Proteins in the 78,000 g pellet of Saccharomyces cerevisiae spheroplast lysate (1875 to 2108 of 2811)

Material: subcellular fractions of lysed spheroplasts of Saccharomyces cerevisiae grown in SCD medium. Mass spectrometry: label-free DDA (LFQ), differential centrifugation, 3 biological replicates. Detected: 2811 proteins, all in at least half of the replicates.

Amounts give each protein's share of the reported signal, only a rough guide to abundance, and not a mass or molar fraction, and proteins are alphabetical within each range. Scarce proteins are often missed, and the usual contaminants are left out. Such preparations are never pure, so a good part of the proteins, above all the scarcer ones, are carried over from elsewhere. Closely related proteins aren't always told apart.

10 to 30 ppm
Gene,Accession,Protein,Annotated in
AIM6,Q07716,Altered inheritance of mitochondria protein 6,
APC1,P53886,Anaphase-promoting complex subunit 1,nucleus and cytoplasm
ARL3,Q02804,ADP-ribosylation factor-like protein 3,Golgi
BDP1,P46678,Transcription factor TFIIIB component B'',nucleus
BET2,P20133,Geranylgeranyl transferase type-2 subunit beta,
BSD2,P38356,Metal homeostatis protein BSD2,endoplasmic reticulum and vacuole
BUD27,P43573,Bud site selection protein 27,cytoplasm
CCL1,P37366,Cyclin CCL1,
CDC23,P16522,Anaphase-promoting complex subunit CDC23,nucleus and chromosome
CDC50,P25656,Phospholipid-transporting ATPase accessory subunit CDC50,Golgi and late endosome membrane
CHS3,P29465,Chitin synthase 3,cell membrane and bud neck
CMK2,P22517,Calcium/calmodulin-dependent protein kinase II,
CPD1,P53314,"2',3'-cyclic-nucleotide 3'-phosphodiesterase",Golgi
CRT10,Q08226,Protein CRT10,
CSG2,P35206,Mannosyl phosphorylinositol ceramide synthase regulatory protein CSG2,endoplasmic reticulum
CST6,P40535,ATF/CREB activator 2,nucleus
CTI6,Q08923,Histone deacetylase complex subunit CTI6,nucleus
CUP1-2/CUP1-1,P0CX81,Copper metallothionein 1-2,
DBF20,P32328,Serine/threonine-protein kinase DBF20,
DCR2,Q05924,Phosphatase DCR2,cytoplasm
DOP1,Q03921,Protein DOP1,Golgi
DUG1,P43616,Cys-Gly metallodipeptidase DUG1,cytoplasm and mitochondrion
DYS1,P38791,Deoxyhypusine synthase,
ECM30,Q06673,Protein ECM30,cytoplasm
ENT2,Q05785,Epsin-2,cytoplasm and membrane
ERG3,P32353,Delta(7)-sterol 5(6)-desaturase ERG3,endoplasmic reticulum
ERG9,P29704,Squalene synthase ERG9,endoplasmic reticulum and microsome
EXG1,P23776,"Glucan 1,3-beta-glucosidase I/II",secreted and cell wall
FSH3,Q99369,Family of serine hydrolases 3,
FZF1,P32805,Zinc finger protein FZF1,nucleus
GET3,Q12154,ATPase GET3,cytoplasm and endoplasmic reticulum
GRX3,Q03835,Monothiol glutaredoxin-3,
GTR2,P53290,GTP-binding protein GTR2,vacuole
HCH1,P53834,Hsp90 co-chaperone HCH1,cytoplasm and nucleus
HDA3,Q06623,HDA1 complex subunit 3,nucleus
HIS7,P33734,Imidazole glycerol phosphate synthase hisHF,
HIT1,P46973,Protein HIT1,
HSK3,P69852,DASH complex subunit HSK3,nucleus and cytoplasm
IES1,P43579,Ino eighty subunit 1,nucleus
IES5,P40060,Ino eighty subunit 5,nucleus
IES6,P32617,Chromatin-remodeling complex subunit IES6,nucleus
IFH1,P39520,Protein IFH1,nucleus
IMG1,P25626,Large ribosomal subunit protein bL19m,mitochondrion
IRS4,P36115,Increased rDNA silencing protein 4,
ISY1,P21374,Pre-mRNA-splicing factor ISY1,cytoplasm and nucleus
KAE1,P36132,tRNA N6-adenosine threonylcarbamoyltransferase,cytoplasm and nucleus
KAP95,Q06142,Importin subunit beta-1,cytoplasm and nucleus
KIN4,Q01919,Serine/threonine-protein kinase KIN4,
MCM10,P32354,Minichromosome maintenance protein 10,nucleus
MCR1,P36060,NADH-cytochrome b5 reductase 2,mitochondrion
MED2,Q12124,Mediator of RNA polymerase II transcription subunit 2,nucleus
MET4,P32389,Transcriptional activator of sulfur metabolism MET4,nucleus
MGS1,P40151,DNA-dependent ATPase MGS1,nucleus
MNT3,P40549,"Alpha-1,3-mannosyltransferase MNT3",Golgi
MSB3,P48566,GTPase-activating protein GYP3,cytoplasm and bud
MUK1,Q02866,Protein MUK1,cytoplasm
NCR1,Q12200,NPC intracellular sterol transporter 1-related protein 1,vacuole
NHP10,Q03435,Non-histone protein 10,nucleus
NHX1,Q04121,Endosomal/prevacuolar sodium/hydrogen exchanger,endosome membrane and prevacuolar compartment membrane
NUP60,P39705,Nucleoporin NUP60,nucleus and nuclear pore complex
ORC3,P54790,Origin recognition complex subunit 3,nucleus
PBP2,P38151,PAB1-binding protein 2,nucleus
PEX2,P32800,Peroxisomal biogenesis factor 2,peroxisome
PFD1,P46988,Prefoldin subunit 1,cytoplasm
PIH1,P38768,Protein interacting with Hsp90 1,cytoplasm and nucleus
POP7,P38291,Ribonucleases P/MRP protein subunit POP7,nucleus
PRP21,P32524,Pre-mRNA-splicing factor PRP21,nucleus
PRP40,P33203,Pre-mRNA-processing protein PRP40,nucleus
PSR2,Q07949,Probable phosphatase PSR2,cell membrane
PTC4,P38089,Protein phosphatase 2C homolog 4,
PXP2,P47148,Peroxisomal protein 2,peroxisome and cytoplasm
RAD51,P25454,DNA repair protein RAD51,nucleus and chromosome
RBS1,Q05672,RNA-binding suppressor of PAS kinase protein 1,cytoplasm
RCY1,P39531,Recyclin-1,cytoplasm and bud neck
RKM5,Q12367,Ribosomal lysine N-methyltransferase 5,
RLM1,Q12224,Transcription factor RLM1,nucleus
RRN5,Q02983,RNA polymerase I-specific transcription initiation factor RRN5,nucleus and nucleolus
RSC1,P53236,Chromatin structure-remodeling complex subunit RSC1,nucleus
RTT10,Q08924,tRNA (34-2'-O)-methyltransferase regulator RTT10,cytoplasm and endosome
RXT3,Q07458,Transcriptional regulatory protein RXT3,nucleus
SCC2,Q04002,Sister chromatid cohesion protein 2,nucleus and chromosome
SER33,P40510,D-3-phosphoglycerate dehydrogenase 2,
SKY1,Q03656,Serine/threonine-protein kinase SKY1,
SMC2,P38989,Structural maintenance of chromosomes protein 2,nucleus and cytoplasm
SNF7,P39929,Vacuolar-sorting protein SNF7,cytoplasm and endosome membrane
SOK1,P40317,Protein SOK1,nucleus
SPA2,P23201,Protein SPA2,cell tip
SPT20,P50875,SAGA complex subunit SPT20,nucleus
SSO2,P39926,Protein SSO2,membrane
STB1,P42845,Protein STB1,cytoplasm and nucleus
STB3,Q12427,Protein STB3,cytoplasm
STE12,P13574,Protein STE12,nucleus
STE7,P06784,Serine/threonine-protein kinase STE7,
SUR7,P54003,Protein SUR7,cell membrane
SWR1,Q05471,Helicase SWR1,nucleus
SYF1,Q04048,Pre-mRNA-splicing factor SYF1,nucleus
TAH1,P25638,TPR repeat-containing protein associated with Hsp90,cytoplasm and nucleus
TEM1,P38987,Protein TEM1,
TFC6,Q06339,Transcription factor tau 91 kDa subunit,nucleus
TMN3,P40071,Transmembrane 9 superfamily member 3,Golgi
TOA2,P32774,Transcription initiation factor IIA subunit 2,cytoplasm and nucleus
TOR2,P32600,Serine/threonine-protein kinase TOR2,cell membrane and vacuole
TRL1,P09880,tRNA ligase,
TRM7,P38238,tRNA (cytidine(32)/guanosine(34)-2'-O)-methyltransferase,cytoplasm
TY2B-GR1,Q12337,Transposon Ty2-GR1 Gag-Pol polyprotein,cytoplasm and nucleus
UBC1,P21734,Ubiquitin-conjugating enzyme E2 1,
UBR1,P19812,E3 ubiquitin-protein ligase UBR1,
UGA3,P26370,Transcriptional activator protein UGA3,nucleus
YCH1,P42937,CDC25-like phosphatase YCH1,cytoplasm and nucleus
YCS4,Q06156,Condensin complex subunit 1,nucleus and chromosome
YGL242C,P53066,Ankyrin repeat-containing protein YGL242C,
YGR122W,P53272,Uncharacterized protein YGR122W,
YIP1,P53039,Protein transport protein YIP1,endoplasmic reticulum and Golgi
YML020W,Q03722,Uncharacterized protein YML020W,
YMR099C,Q03161,Glucose-6-phosphate 1-epimerase,
YMR102C,Q03177,WD repeat-containing protein YMR102C,
YNK1,P36010,Nucleoside diphosphate kinase,cytoplasm and mitochondrion
YRF1-6/YRF1-7/YRF1-3/…,P53819,Y' element ATP-dependent helicase protein 1 copy 6,

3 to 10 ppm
Gene,Accession,Name,Annotated in
APC11,Q12157,Anaphase-promoting complex subunit 11,
APJ1,P53940,J domain-containing protein APJ1,cytoplasm and nucleus
ART5,P53244,Arrestin-related trafficking adapter 5,
AST2,P39945,Protein AST2,
AVO1,Q08236,Target of rapamycin complex 2 subunit AVO1,cell membrane and vacuole
BET5,Q03630,Trafficking protein particle complex subunit BET5,Golgi and endoplasmic reticulum
BRE2,P43132,COMPASS component BRE2,nucleus and chromosome
CAB5,Q03941,Dephospho-CoA kinase CAB5,endoplasmic reticulum and mitochondrion
CLF1,Q12309,Pre-mRNA-splicing factor CLF1,nucleus
CMC2,Q3E7A4,COX assembly mitochondrial protein 2,mitochondrion
CNB1,P25296,Calcineurin subunit B,
CRZ1,P53968,Transcriptional regulator CRZ1,nucleus and cytoplasm
CTF8,P38877,Chromosome transmission fidelity protein 8,nucleus
CTS1,P29029,Endochitinase,secreted and cell wall
CYC8,P14922,General transcriptional corepressor CYC8,nucleus
DAD2,P36162,DASH complex subunit DAD2,nucleus and cytoplasm
DIG2,Q03373,Down-regulator of invasive growth 2,nucleus
DUS4,Q06063,tRNA-dihydrouridine(20a/20b) synthase [NAD(P)+],
EBS1,Q03466,Nonsense-mediated mRNA decay factor EBS1,nucleus and chromosome
ELG1,Q12050,Telomere length regulation protein ELG1,nucleus and chromosome
EMI2,Q04409,Putative glucokinase-2,cytoplasm
ERG1,P32476,Squalene epoxidase ERG1,microsome membrane and endoplasmic reticulum
ESA1,Q08649,Histone acetyltransferase ESA1,
FOL1,P53848,Folic acid synthesis protein FOL1,mitochondrion
FPR2,P32472,Peptidyl-prolyl cis-trans isomerase FPR2,endoplasmic reticulum
FSH2,Q05015,Family of serine hydrolases 2,cytoplasm
GCR2,Q01722,Glycolytic genes transcriptional activator GCR2,nucleus
GCY1,P14065,Glycerol 2-dehydrogenase (NADP(+)),cytoplasm
GIM3,P53900,Prefoldin subunit 4,
GPB2,P39717,Guanine nucleotide-binding protein subunit beta 2,cytoplasm and mitochondrion
GYP1,Q08484,GTPase-activating protein GYP1,Golgi
HAP1,P0CE41,Heme-responsive zinc finger transcription factor HAP1,nucleus
HER1,Q12276,HMG2-induced ER-remodeling protein 1,cytoplasm
HOS2,P53096,Probable histone deacetylase HOS2,nucleus
HPM1,P40481,Histidine protein methyltransferase 1,cytoplasm and nucleus
HSH49,Q99181,Protein HSH49,nucleus
HXT3,P32466,Low-affinity glucose transporter HXT3,membrane
HYM1,P32464,Protein HYM1,
IDP3/IDP2,P53982,Isocitrate dehydrogenase [NADP],
IES2,P40154,Ino eighty subunit 2,nucleus
IES3,Q12345,Ino eighty subunit 3,nucleus
IQG1,Q12280,Ras GTPase-activating-like protein IQG1,bud neck
IST3,P40565,U2 snRNP component IST3,cytoplasm and nucleus
ITC1,P53125,Imitation switch two complex protein 1,nucleus
IVY1,Q04934,Protein IVY1,vacuole
KIN2,P13186,Serine/threonine-protein kinase KIN2,cytoplasm and cell membrane
MBP1,P39678,Transcription factor MBP1,nucleus
MET31,Q03081,Transcriptional regulator MET31,cytoplasm and nucleus
MFB1,Q04922,Mitochondrial F-box protein MFB1,mitochondrion
MMS21,P38632,E3 SUMO-protein ligase MMS21,nucleus and cytoplasm
MON2,P48563,Protein MON2,Golgi
MUD1,P32605,U1 small nuclear ribonucleoprotein A,nucleus
NIF3,P53081,NGG1-interacting factor 3,mitochondrion
NSE3,Q05541,Non-structural maintenance of chromosome element 3,nucleus and cytoplasm
OCA6,Q12454,Putative tyrosine-protein phosphatase OCA6,cytoplasm
ORC1,P54784,Origin recognition complex subunit 1,nucleus
PAC10,P48363,Prefoldin subunit 3,
PEX11,Q12462,Peroxisomal membrane protein PMP27,peroxisome
PKH3,Q03306,Serine/threonine-protein kinase PKH3,
PLP2,Q12017,Phosducin-like protein 2,cytoplasm
POP8,P38208,Ribonucleases P/MRP protein subunit POP8,nucleus
PPM1,Q04081,Leucine carboxyl methyltransferase 1,
PRP9,P19736,Pre-mRNA-splicing factor PRP9,nucleus
PSD2,P53037,Phosphatidylserine decarboxylase proenzyme 2,Golgi and endosome membrane
PTK1,P36002,Serine/threonine-protein kinase PTK1/STK1,
RAD16,P31244,DNA repair protein RAD16,nucleus
RBA50,Q04418,RNA polymerase II-associated protein RBA50,cytoplasm
RGI1,P40043,Respiratory growth induced protein 1,cell membrane
RNY1,Q02933,Ribonuclease T2-like,vacuole and cytoplasm
RTG3,P38165,Retrograde regulation protein 3,nucleus
RTS2,P40962,Zinc finger protein RTS2,nucleus
SBA1,P28707,Co-chaperone protein SBA1,
SBE22,P38814,Protein SBE22,cytoplasm and Golgi
SDC1,Q03323,COMPASS component SDC1,nucleus
SEC9,P40357,Protein transport protein SEC9,
SET1,P38827,"Histone-lysine N-methyltransferase, H3 lysine-4 specific",nucleus and chromosome
SLO1,Q3E784,SCOCO-like protein 1,
SMC5,Q08204,Structural maintenance of chromosomes protein 5,nucleus and chromosome
SMF2,P38778,Manganese transporter SMF2,vacuole and vesicle
SMX2,P40204,Small nuclear ribonucleoprotein G,nucleus and cytoplasm
SNA3,P14359,Protein SNA3,membrane and late endosome membrane
SNM1,P40993,Ribonuclease MRP protein subunit SNM1,nucleus
SNU23,Q12368,23 kDa U4/U6.U5 small nuclear ribonucleoprotein component,nucleus
SPC29,P33419,Spindle pole component 29,nucleus and cytoplasm
SPP1,Q03012,COMPASS component SPP1,nucleus
SPP2,Q02521,Pre-mRNA-splicing factor SPP2,cytoplasm and nucleus
SRB8,P25648,Mediator of RNA polymerase II transcription subunit 12,nucleus
SRS2,P12954,ATP-dependent DNA helicase SRS2,nucleus
SSH1,P38353,Sec sixty-one protein homolog,endoplasmic reticulum
SSK1,Q07084,Osmolarity two-component system protein SSK1,cytoplasm
STP3,Q05937,Zinc finger protein STP3,nucleus
SWP82,P43554,SWI/SNF global transcription activator complex subunit SWP82,nucleus
TAF7,Q05021,Transcription initiation factor TFIID subunit 7,nucleus
TDP1,P38319,Tyrosyl-DNA phosphodiesterase 1,nucleus
TFC1,P32367,Transcription factor tau 95 kDa subunit,nucleus
TFG2,P41896,Transcription initiation factor IIF subunit beta,nucleus
TMC1,Q08422,AN1-type zinc finger protein TMC1,nucleus
TPO5,P36029,Polyamine transporter TPO5,Golgi
TRE1,Q08919,Uncharacterized protein TRE1,cell membrane
TVP38,P36164,Golgi apparatus membrane protein TVP38,Golgi
TY2B-OR1,Q12113,Transposon Ty2-OR1 Gag-Pol polyprotein,cytoplasm and nucleus
UME6,P39001,Transcriptional regulatory protein UME6,nucleus
UPC2,Q12151,Sterol uptake control protein 2,nucleus
VPS20,Q04272,Vacuolar protein sorting-associated protein 20,endosome membrane and vacuole
VPS24,P36095,Vacuolar protein-sorting-associated protein 24,endosome membrane and endomembrane system
WWM1,P43582,WW domain-containing protein WWM1,cytoplasm and nucleus
YAE1,P47118,Protein YAE1,cytoplasm and nucleus
YBL081W,P38180,Uncharacterized protein YBL081W,
YBR071W,P38243,Uncharacterized protein YBR071W,
YDL073W,Q07454,UPF0592 protein YDL073W,
YDL124W,Q07551,NADPH-dependent alpha-keto amide reductase,cytoplasm and nucleus
YGR237C,P50089,Uncharacterized protein YGR237C,
YHR078W,P38799,Uncharacterized protein YHR078W,membrane
YJR011C,P47086,Uncharacterized protein YJR011C,
YML119W,Q03208,Uncharacterized protein YML119W,
YTH1,Q06102,mRNA 3'-end-processing protein YTH1,nucleus